Title: ap2s1 (AP complex subunit sigma) in Danio rerio

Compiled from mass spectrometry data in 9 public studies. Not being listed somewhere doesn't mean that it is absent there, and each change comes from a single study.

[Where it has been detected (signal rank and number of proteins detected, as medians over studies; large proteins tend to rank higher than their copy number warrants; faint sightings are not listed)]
  endothelial cells	#450 of 2000 (1 study)
  larva	#1100 of 6000 (1 study)
  PAC2 cells	#1200 of 6400 (1 study)
  tectum and habenula	#480 of 720 (1 study)
  larval trunk	#2500 of 5700 (1 study)
  atrium	#2700 of 5300 (1 study)
  sperm	#2600 of 4700 (1 study)
  embryo	#2600 of 3800 (1 study)
  liver	#3500 of 5200 (1 study)